== Caenorhabditis elegans prp-6 (Pre-mRNA-processing factor 6) ==

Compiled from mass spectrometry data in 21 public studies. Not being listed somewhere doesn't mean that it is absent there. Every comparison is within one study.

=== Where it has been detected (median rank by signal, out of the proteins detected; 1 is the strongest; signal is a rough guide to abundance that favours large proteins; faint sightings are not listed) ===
* gonad: #860 of 2500 (1 study)
* young adult: #1300 of 5200 (2 studies, 930 to 1600)
* whole animal: #1400 of 5000 (3 studies, 920 to 1800)
* dauer larva: #1300 of 3100 (1 study)
* larva: #1500 of 3300 (1 study)
* whole organism: #1700 of 4100 (6 studies, 1100 to 2100)
* embryo: #1200 of 1900 (1 study)
* whole body: #2400 of 5100 (4 studies, 2000 to 2800)

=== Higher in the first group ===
* single whole adult Caenorhabditis elegans worms; adult day 10 vs adult day 1: quantified only in Day 10 (n=10)
* single whole adult Caenorhabditis elegans worms; adult day 5 vs adult day 1: quantified only in Day 5 (n=11)
* insoluble protein aggregates from Caenorhabditis elegans; day 6 vs day 0, wild type: 1.7-fold (n=3)

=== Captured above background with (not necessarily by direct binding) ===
* streptavidin pull-downs of biotinylated proteins from whole Caenorhabditis elegans animals; DAF-16::TurboID pull-down in daf-2(e1370) vs control line pull-down: 66-fold (n=3)

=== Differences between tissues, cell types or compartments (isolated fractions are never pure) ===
* Caenorhabditis elegans; gonad vs intestine, tissue pooled from five worms: 14-fold higher (n=4)